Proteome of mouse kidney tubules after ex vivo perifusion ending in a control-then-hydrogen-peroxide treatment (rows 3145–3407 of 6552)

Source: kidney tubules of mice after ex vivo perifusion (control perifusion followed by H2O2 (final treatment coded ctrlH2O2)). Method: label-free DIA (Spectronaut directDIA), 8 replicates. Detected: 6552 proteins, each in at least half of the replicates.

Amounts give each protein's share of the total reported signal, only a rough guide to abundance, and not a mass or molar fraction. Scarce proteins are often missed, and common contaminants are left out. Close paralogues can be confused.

3145. Mrto4, mRNA turnover protein 4 homolog [Q9D0I8]	17 ppm
3146. Dock1, Dedicator of cytokinesis protein 1 [Q8BUR4]	17 ppm
3147. Ppme1, Protein phosphatase methylesterase 1 [Q8BVQ5]	17 ppm
3148. Fam98c, Family with sequence similarity 98, member C [E9PYD1]	17 ppm
3149. Gpaa1, GPI-anchor transamidase component GPAA1 [Q9WTK3]	17 ppm
3150. Hax1, HCLS1-associated protein X-1 [O35387]	17 ppm
3151. Vps13a, Intermembrane lipid transfer protein VPS13A [Q5H8C4]	17 ppm
3152. Mtx3, Metaxin [D3YTP3]	17 ppm
3153. Bles03, UPF0696 protein C11orf68 homolog [Q8VD62]	17 ppm
3154. Nop58, Nucleolar protein 58 [Q6DFW4]	17 ppm
3155. Prmt1, Protein arginine N-methyltransferase 1 [Q9JIF0]	17 ppm
3156. Ipo5, Importin-5 [Q8BKC5]	17 ppm
3157. Tacc1, Transforming acidic coiled-coil-containing protein 1 [Q6Y685]	17 ppm
3158. Slc28a1, Sodium/nucleoside cotransporter 1 [E9PXX9]	17 ppm
3159. Gyg1, Glycogenin-1 [Q9R062]	17 ppm
3160. Igsf11, Immunoglobulin superfamily member 11 [P0C673]	17 ppm
3161. Golga4, Golgin subfamily A member 4 [Q91VW5]	17 ppm
3162. Ptk2, Focal adhesion kinase 1 [P34152]	17 ppm
3163. Cert1, Ceramide transfer protein [Q9EQG9]	17 ppm
3164. Nucb2, Nucleobindin-2 [P81117]	17 ppm
3165. Mfge8, Lactadherin [P21956]	17 ppm
3166. Exoc6b, Exocyst complex component 6B [A6H5Z3]	17 ppm
3167. Nudt21, Cleavage and polyadenylation specificity factor subunit 5 [Q9CQF3]	17 ppm
3168. Arrdc1, Arrestin domain-containing protein 1 [Q99KN1]	17 ppm
3169. Plbd2, Putative phospholipase B-like 2 [Q3TCN2]	17 ppm
3170. Pitpna, Phosphatidylinositol transfer protein alpha isoform [P53810]	17 ppm
3171. Ncoa5, Nuclear receptor coactivator 5 [Q91W39]	17 ppm
3172. Ctss, Cathepsin S [O70370]	17 ppm
3173. Sgpl1, Sphingosine-1-phosphate lyase 1 [Q8R0X7]	17 ppm
3174. Prkag2, 5'-AMP-activated protein kinase subunit gamma-2 [Q91WG5]	17 ppm
3175. Pyurf, Protein preY, mitochondrial [Q9D1C3]	17 ppm
3176. Pvalb, Parvalbumin alpha [P32848]	17 ppm
3177. Ldb1, LIM domain-binding protein 1 [P70662]	17 ppm
3178. Pcdh1, Protocadherin 1 [Q8CFX3]	17 ppm
3179. Abcc2, ATP-binding cassette sub-family C member 2 [Q8VI47]	17 ppm
3180. Dnajb6, DnaJ homolog subfamily B member 6 [O54946]	17 ppm
3181. Pecam1, Platelet endothelial cell adhesion molecule [Q08481]	17 ppm
3182. Lcp1, Plastin-2 [Q61233]	17 ppm
3183. Lsm3, U6 snRNA-associated Sm-like protein LSm3 [P62311]	17 ppm
3184. Rbp4, Retinol-binding protein 4 [Q00724]	17 ppm
3185. Ubxn8, UBX domain-containing protein 8 [Q9QZ49]	17 ppm
3186. Phactr2, Phosphatase and actin regulator [B1AVP0]	17 ppm
3187. Cd2bp2, CD2 antigen cytoplasmic tail-binding protein 2 [Q9CWK3]	17 ppm
3188. Dnaja4, DnaJ homolog subfamily A member 4 [Q9JMC3]	17 ppm
3189. Mgat1, Alpha-1,3-mannosyl-glycoprotein 2-beta-N-acetylglucosaminyltransferase [P27808]	17 ppm
3190. Cyfip1, Cytoplasmic FMR1-interacting protein 1 [Q7TMB8]	17 ppm
3191. Slc29a1, Equilibrative nucleoside transporter 1 [Q9JIM1]	17 ppm
3192. Pkp2, Plakophilin-2 [Q9CQ73]	17 ppm
3193. Ube2e3, Ubiquitin-conjugating enzyme E2 E3 [P52483]	17 ppm
3194. Gpt2, Alanine aminotransferase 2 [Q8BGT5]	17 ppm
3195. Hsd11b1, 11-beta-hydroxysteroid dehydrogenase 1 [P50172]	17 ppm
3196. Tnks1bp1, 182 kDa tankyrase-1-binding protein [P58871]	17 ppm
3197. Gsk3b, Glycogen synthase kinase-3 beta [Q9WV60]	17 ppm
3198. Rbm8a, RNA-binding protein 8A [Q9CWZ3]	17 ppm
3199. Gatc, Glutamyl-tRNA(Gln) amidotransferase subunit C, mitochondrial [Q8CBY0]	17 ppm
3200. Sirpa, Tyrosine-protein phosphatase non-receptor type substrate 1 [P97797]	17 ppm
3201. Agl, Glycogen debranching enzyme [F8VPN4]	17 ppm
3202. Palm, Paralemmin-1 [Q9Z0P4]	17 ppm
3203. Slmap, Sarcolemmal membrane-associated protein [Q3URD3]	17 ppm
3204. Rnmt, mRNA cap guanine-N(7) methyltransferase [Q9D0L8]	17 ppm
3205. Pex12, Peroxisome assembly protein 12 [Q8VC48]	17 ppm
3206. Snrnp40, U5 small nuclear ribonucleoprotein 40 kDa protein [Q6PE01]	17 ppm
3207. Ppp3cb, Serine/threonine-protein phosphatase 2B catalytic subunit beta isoform [P48453]	17 ppm
3208. Cyp2s1, Cytochrome P450 2S1 [Q9DBX6]	17 ppm
3209. Scarb2, Lysosome membrane protein 2 [O35114]	17 ppm
3210. Tbc1d9b, TBC1 domain family member 9B [Q5SVR0]	17 ppm
3211. Vamp2, Vesicle-associated membrane protein 2 [P63044]	17 ppm
3212. Rab4a, Ras-related protein Rab-4A [P56371]	17 ppm
3213. Abcb6, ATP-binding cassette sub-family B member 6 [Q9DC29]	17 ppm
3214. Praf2, PRA1 family protein 2 [Q9JIG8]	17 ppm
3215. Eif4h, Eukaryotic translation initiation factor 4H [Q9WUK2]	17 ppm
3216. Hmgb3, High mobility group protein B3 [O54879]	17 ppm
3217. Fis1, Mitochondrial fission 1 protein [Q9CQ92]	17 ppm
3218. Ankfy1, Rabankyrin-5 [Q810B6]	17 ppm
3219. Smim20, Small integral membrane protein 20 [D3Z7Q2]	17 ppm
3220. Vps18, Vacuolar protein sorting-associated protein 18 homolog [Q8R307]	17 ppm
3221. Arfip1, Arfaptin-1 [G5E8V9]	17 ppm
3222. Tnfaip8, Tumor necrosis factor alpha-induced protein 8 [Q921Z5]	17 ppm
3223. Macroh2a2, Core histone macro-H2A.2 [Q8CCK0]	17 ppm
3224. Surf6, Surfeit locus protein 6 [P70279]	17 ppm
3225. Zfr, Zinc finger RNA-binding protein [O88532]	17 ppm
3226. Mdn1, Midasin [J3QMC5]	17 ppm
3227. Abcd1, ATP-binding cassette sub-family D member 1 [P48410]	17 ppm
3228. Abcc4, ATP-binding cassette sub-family C member 4 [E9Q236]	17 ppm
3229. Abhd4, (Lyso)-N-acylphosphatidylethanolamine lipase [Q8VD66]	17 ppm
3230. Serpina3k, Serine protease inhibitor A3K [P07759]	17 ppm
3231. Psmc5, 26S proteasome regulatory subunit 8 [P62196]	16 ppm
3232. Derl2, Derlin-2 [Q8BNI4]	16 ppm
3233. Gnpda2, Glucosamine-6-phosphate deaminase 2 [Q9CRC9]	16 ppm
3234. Emd, Emerin [O08579]	16 ppm
3235. Psme4, Proteasome activator complex subunit 4 [Q5SSW2]	16 ppm
3236. Trappc8, Trafficking protein particle complex 8 [A0A286YCX6]	16 ppm
3237. Sec24d, SEC24 homolog D, COPII coat complex component [Q6NXL1]	16 ppm
3238. Zdhhc5, Palmitoyltransferase ZDHHC5 [Q8VDZ4]	16 ppm
3239. Dnajc28, DnaJ homolog subfamily C member 28 [Q8VCE1]	16 ppm
3240. Pggt1b, Geranylgeranyl transferase type-1 subunit beta [Q8BUY9]	16 ppm
3241. Syne2, Nesprin-2 [Q6ZWQ0]	16 ppm
3242. Mob4, MOB-like protein phocein [Q6PEB6]	16 ppm
3243. Erbin, Erbin [Q80TH2]	16 ppm
3244. Ncbp2, Nuclear cap-binding protein subunit 2 [Q9CQ49]	16 ppm
3245. Tmem245, Transmembrane protein 245 [B1AZA5]	16 ppm
3246. Camsap3, Calmodulin-regulated spectrin-associated protein 3 [Q80VC9]	16 ppm
3247. Rbm10, RNA-binding protein 10 [Q99KG3]	16 ppm
3248. Pus1, Pseudouridylate synthase 1 homolog [Q9WU56]	16 ppm
3249. Pcmtd1, Protein-L-isoaspartate O-methyltransferase domain-containing protein 1 [P59913]	16 ppm
3250. Sh3bgrl2, SH3 domain-binding glutamic acid-rich-like protein 2 [Q8BG73]	16 ppm
3251. Lzts3, Leucine zipper putative tumor suppressor 3 [A2AHG0]	16 ppm
3252. Pgap1, GPI inositol-deacylase [Q3UUQ7]	16 ppm
3253. Wdr13, WD repeat-containing protein 13 [Q91V09]	16 ppm
3254. Cmpk2, UMP-CMP kinase 2, mitochondrial [Q3U5Q7]	16 ppm
3255. Tbc1d17, TBC1 domain family member 17 [Q8BYH7]	16 ppm
3256. Crtap, Cartilage-associated protein [Q9CYD3]	16 ppm
3257. Ckap5, Cytoskeleton-associated protein 5 [A2AGT5]	16 ppm
3258. Vps33b, Vacuolar protein sorting-associated protein 33B [P59016]	16 ppm
3259. Nck2, Cytoplasmic protein NCK2 [O55033]	16 ppm
3260. Tmem143, Transmembrane protein 143 [Q8VD26]	16 ppm
3261. Tbc1d12, TBC1 domain family member 12 [Q6A039]	16 ppm
3262. Gbf1, Golgi-specific brefeldin A-resistance guanine nucleotide exchange factor 1 [Q6DFZ1]	16 ppm
3263. Yipf1, Protein YIPF1 [Q91VU1]	16 ppm
3264. Exoc6, Exocyst complex component 6 [Q8R313]	16 ppm
3265. Hsd3b2, 3 beta-hydroxysteroid dehydrogenase/Delta 5-->4-isomerase type 2 [P26149]	16 ppm
3266. Pank1, Pantothenate kinase 1 [Q8K4K6]	16 ppm
3267. Pygl, Glycogen phosphorylase, liver form [Q9ET01]	16 ppm
3268. Golga5, Golgin subfamily A member 5 [Q9QYE6]	16 ppm
3269. Q5EBG8, Uncharacterized protein C1orf50 homolog	16 ppm
3270. Vps28, Vacuolar protein sorting-associated protein 28 homolog [Q9D1C8]	16 ppm
3271. Ppp4c, Serine/threonine-protein phosphatase 4 catalytic subunit [P97470]	16 ppm
3272. Itprid2, Protein ITPRID2 [Q922B9]	16 ppm
3273. Brk1, Protein BRICK1 [Q91VR8]	16 ppm
3274. Cyp2d22, Cytochrome P450 [Q9JKY7]	16 ppm
3275. Nup85, Nuclear pore complex protein Nup85 [Q8R480]	16 ppm
3276. Ptprf, Receptor-type tyrosine-protein phosphatase F [A2A8L5]	16 ppm
3277. Heatr5b, HEAT repeat-containing protein 5B [Q8C547]	16 ppm
3278. Lipt2, Octanoyl-[acyl-carrier-protein]:protein N-octanoyltransferase LIPT2, mitochondrial [Q9D009]	16 ppm
3279. Tdrp, Testis development-related protein [Q8C5P7]	16 ppm
3280. Ddx42, ATP-dependent RNA helicase DDX42 [Q810A7]	16 ppm
3281. Uqcc1, Ubiquinol-cytochrome c reductase complex assembly factor 1 [Q9CWU6]	16 ppm
3282. Txndc15, Thioredoxin domain-containing protein 15 [Q6P6J9]	16 ppm
3283. Pde1a, Dual specificity calcium/calmodulin-dependent 3',5'-cyclic nucleotide phosphodiesterase 1A [Q61481]	16 ppm
3284. Oga, Protein O-GlcNAcase [Q9EQQ9]	16 ppm
3285. Shb, SH2 domain-containing adapter protein B [Q6PD21]	16 ppm
3286. Tsnax, Translin-associated protein X [Q9QZE7]	16 ppm
3287. Cyp4f16, Cytochrome P450 CYP4F16 [Q99N17]	16 ppm
3288. Icam2, Intercellular adhesion molecule 2 [P35330]	16 ppm
3289. Clu, Clusterin [Q06890]	16 ppm
3290. Mios, GATOR2 complex protein MIOS [Q8VE19]	16 ppm
3291. Nudt14, Uridine diphosphate glucose pyrophosphatase NUDT14 [Q9D142]	16 ppm
3292. Septin2, Septin-2 [P42208]	16 ppm
3293. Irgq, Immunity-related GTPase family Q protein [Q8VIM9]	16 ppm
3294. Slc9a2, Sodium/hydrogen exchanger 2 [Q3ZAS0]	16 ppm
3295. Fadd, FAS-associated death domain protein [Q61160]	16 ppm
3296. Inpp1, Inositol polyphosphate 1-phosphatase [P49442]	16 ppm
3297. Mertk, Tyrosine-protein kinase Mer [Q60805]	16 ppm
3298. Spg21, Maspardin [Q9CQC8]	16 ppm
3299. Lypla2, Acyl-protein thioesterase 2 [Q9WTL7]	16 ppm
3300. Tprn, Taperin [A2AI08]	16 ppm
3301. Sugt1, Protein SGT1 homolog [Q9CX34]	16 ppm
3302. Usp19, Ubiquitin carboxyl-terminal hydrolase 19 [Q3UJD6]	16 ppm
3303. Wasl, Actin nucleation-promoting factor WASL [Q91YD9]	16 ppm
3304. Cpm, Carboxypeptidase M [Q80V42]	16 ppm
3305. Mon2, Protein MON2 homolog [Q80TL7]	16 ppm
3306. Plcb1, 1-phosphatidylinositol 4,5-bisphosphate phosphodiesterase beta-1 [Q9Z1B3]	16 ppm
3307. Ogfod3, 2-oxoglutarate and iron-dependent oxygenase domain-containing protein 3 [Q9D136]	16 ppm
3308. Mul1, Mitochondrial ubiquitin ligase activator of NFKB 1 [Q8VCM5]	16 ppm
3309. Tmub1, Transmembrane and ubiquitin-like domain-containing protein 1 [Q9JMG3]	16 ppm
3310. Ralgapb, Ral GTPase-activating protein subunit beta [Q8BQZ4]	16 ppm
3311. Nfia, Nuclear factor 1 A-type [Q02780]	15 ppm
3312. Gga2, ADP-ribosylation factor-binding protein GGA2 [Q6P5E6]	15 ppm
3313. Rabgap1, Rab GTPase-activating protein 1 [A2AWA9]	15 ppm
3314. Fbxo22, F-box only protein 22 [Q78JE5]	15 ppm
3315. Ugt2b37, UDP-glucuronosyltransferase [Q8VCN3]	15 ppm
3316. Sart1, U4/U6.U5 tri-snRNP-associated protein 1 [Q9Z315]	15 ppm
3317. Copz2, Coatomer subunit zeta-2 [Q9JHH9]	15 ppm
3318. Nt5dc1, 5'-nucleotidase domain-containing protein 1 [Q8C5P5]	15 ppm
3319. Ufl1, E3 UFM1-protein ligase 1 [Q8CCJ3]	15 ppm
3320. Hopx, Homeodomain-only protein [Q8R1H0]	15 ppm
3321. Polr2c, DNA-directed RNA polymerase II subunit RPB3 [P97760]	15 ppm
3322. Gpt, Alanine aminotransferase 1 [Q8QZR5]	15 ppm
3323. Luc7l3, Luc7-like protein 3 [Q5SUF2]	15 ppm
3324. Thoc5, THO complex subunit 5 homolog [Q8BKT7]	15 ppm
3325. Flvcr2, Choline/ethanolamine transporter FLVCR2 [Q91X85]	15 ppm
3326. Rab21, Ras-related protein Rab-21 [P35282]	15 ppm
3327. Ndufaf6, NADH dehydrogenase (ubiquinone) complex I, assembly factor 6 [A2AIL4]	15 ppm
3328. Serpina1b, Alpha-1-antitrypsin 1-2 [P22599]	15 ppm
3329. Bsdc1, BSD domain-containing protein 1 [Q80Y55]	15 ppm
3330. Naa25, N-alpha-acetyltransferase 25, NatB auxiliary subunit [Q8BWZ3]	15 ppm
3331. Rnps1, RNA-binding protein with serine-rich domain 1 [Q99M28]	15 ppm
3332. Yif1a, Protein YIF1A [Q91XB7]	15 ppm
3333. Tmem192, Transmembrane protein 192 [Q9CXT7]	15 ppm
3334. Abhd12, Lysophosphatidylserine lipase ABHD12 [Q99LR1]	15 ppm
3335. Rwdd1, RWD domain-containing protein 1 [Q9CQK7]	15 ppm
3336. Rhog, Rho-related GTP-binding protein RhoG [P84096]	15 ppm
3337. Tapt1, Transmembrane anterior posterior transformation protein 1 [Q4VBD2]	15 ppm
3338. Aamp, Angio-associated migratory protein [Q3TJ22]	15 ppm
3339. Ckap4, Cytoskeleton-associated protein 4 [Q8BMK4]	15 ppm
3340. Septin4, Septin-4 [P28661]	15 ppm
3341. Ccdc124, Coiled-coil domain-containing protein 124 [Q9D8X2]	15 ppm
3342. Gaa, Lysosomal alpha-glucosidase [P70699]	15 ppm
3343. Atg5, Autophagy protein 5 [Q99J83]	15 ppm
3344. Psen1, Presenilin-1 [P49769]	15 ppm
3345. Man2a1, Alpha-mannosidase 2 [P27046]	15 ppm
3346. Arhgdib, Rho GDP-dissociation inhibitor 2 [Q61599]	15 ppm
3347. Tmem87a, Transmembrane protein 87A [Q8BXN9]	15 ppm
3348. Cacybp, Calcyclin-binding protein [Q9CXW3]	15 ppm
3349. Pkd1l1, Polycystin-1-like protein 1 [Q8R526]	15 ppm
3350. Tfip11, Tuftelin-interacting protein 11 [Q9ERA6]	15 ppm
3351. Gtpbp1, GTP-binding protein 1 [O08582]	15 ppm
3352. Icam1, Intercellular adhesion molecule 1 [P13597]	15 ppm
3353. Chd5, Chromodomain-helicase-DNA-binding protein 5 [A2A8L1]	15 ppm
3354. Nudt6, Nucleoside diphosphate-linked moiety X motif 6 [Q8CH40]	15 ppm
3355. Gpc4, Glypican-4 [P51655]	15 ppm
3356. Mrpl14, Large ribosomal subunit protein uL14m [Q9D1I6]	15 ppm
3357. Ppt2, Lysosomal thioesterase PPT2 [O35448]	15 ppm
3358. Ik, Protein Red [Q9Z1M8]	15 ppm
3359. Stat1, Signal transducer and activator of transcription 1 [P42225]	15 ppm
3360. Iqsec1, IQ motif and SEC7 domain-containing protein 1 [Q8R0S2]	15 ppm
3361. Ppic, Peptidyl-prolyl cis-trans isomerase C [P30412]	15 ppm
3362. Ppp2r5a, Serine/threonine-protein phosphatase 2A 56 kDa regulatory subunit alpha isoform [Q6PD03]	15 ppm
3363. Sel1l, Protein sel-1 homolog 1 [Q9Z2G6]	15 ppm
3364. Glrx5, Glutaredoxin-related protein 5, mitochondrial [Q80Y14]	15 ppm
3365. Gltp, Glycolipid transfer protein [Q9JL62]	15 ppm
3366. Arhgap5, Rho GTPase-activating protein 5 [P97393]	15 ppm
3367. Exosc6, Exosome complex component MTR3 [Q8BTW3]	15 ppm
3368. Capza1, F-actin-capping protein subunit alpha-1 [P47753]	15 ppm
3369. Rpusd3, Mitochondrial mRNA pseudouridine synthase Rpusd3 [Q14AI6]	15 ppm
3370. Srprb, Signal recognition particle receptor subunit beta [P47758]	15 ppm
3371. Dnajb12, DnaJ homolog subfamily B member 12 [Q9QYI4]	15 ppm
3372. Sdf2, Stromal cell-derived factor 2 [Q9DCT5]	15 ppm
3373. Dysf, Dysferlin [Q9ESD7]	15 ppm
3374. Sh3tc1, SH3 domain and tetratricopeptide repeats 1 [G3X9F6]	15 ppm
3375. Ktn1, Kinectin [Q61595]	15 ppm
3376. Rbbp7, Histone-binding protein RBBP7 [Q60973]	15 ppm
3377. Dr1, Protein Dr1 [Q91WV0]	15 ppm
3378. Gfus, GDP-L-fucose synthase [P23591]	15 ppm
3379. Ube2g2, Ubiquitin-conjugating enzyme E2 G2 [P60605]	15 ppm
3380. Cog5, Conserved oligomeric Golgi complex subunit 5 [Q8C0L8]	15 ppm
3381. Paip1, Polyadenylate-binding protein-interacting protein 1 [Q8VE62]	15 ppm
3382. Naglu, Alpha-N-acetylglucosaminidase [O88325]	15 ppm
3383. Iap, IgE-binding protein [P03975]	15 ppm
3384. Hsdl1, Inactive hydroxysteroid dehydrogenase-like protein 1 [Q8BTX9]	15 ppm
3385. Slc5a9, Sodium/glucose cotransporter 4 [Q8VDT1]	15 ppm
3386. Cog4, Conserved oligomeric Golgi complex subunit 4 [Q8R1U1]	15 ppm
3387. Bst2, Bone marrow stromal antigen 2 [Q8R2Q8]	15 ppm
3388. Bnip3, BCL2/adenovirus E1B 19 kDa protein-interacting protein 3 [O55003]	15 ppm
3389. Chm, Rab proteins geranylgeranyltransferase component A 1 [Q9QXG2]	15 ppm
3390. Trip12, E3 ubiquitin-protein ligase TRIP12 [G5E870]	15 ppm
3391. Cherp, Calcium homeostasis endoplasmic reticulum protein [Q8CGZ0]	15 ppm
3392. Serinc1, Serine incorporator 1 [Q9QZI8]	15 ppm
3393. Rbm17, Splicing factor 45 [Q8JZX4]	15 ppm
3394. Isca2, Iron-sulfur cluster assembly 2 homolog, mitochondrial [Q9DCB8]	15 ppm
3395. Psip1, PC4 and SFRS1-interacting protein [Q99JF8]	15 ppm
3396. Gda, Guanine deaminase [Q9R111]	15 ppm
3397. Diaph1, Protein diaphanous homolog 1 [O08808]	15 ppm
3398. Ahsa2, Activator of 90 kDa heat shock protein ATPase homolog 2 [Q8N9S3]	15 ppm
3399. Necap1, Adaptin ear-binding coat-associated protein 1 [Q9CR95]	15 ppm
3400. Grtp1, Growth hormone-regulated TBC protein 1 [Q9D3N8]	15 ppm
3401. Pitpnc1, Cytoplasmic phosphatidylinositol transfer protein 1 [Q8K4R4]	15 ppm
3402. Gpr107, Protein GPR107 [Q8BUV8]	15 ppm
3403. L3hypdh, Trans-L-3-hydroxyproline dehydratase [Q9CXA2]	15 ppm
3404. Carmil1, F-actin-uncapping protein LRRC16A [Q6EDY6]	15 ppm
3405. Fam3a, Protein FAM3A [Q9D8T0]	15 ppm
3406. Micu1, Calcium uptake protein 1, mitochondrial [Q8VCX5]	15 ppm
3407. Kif12, Kinesin-like protein KIF12 [Q9D2Z8]	15 ppm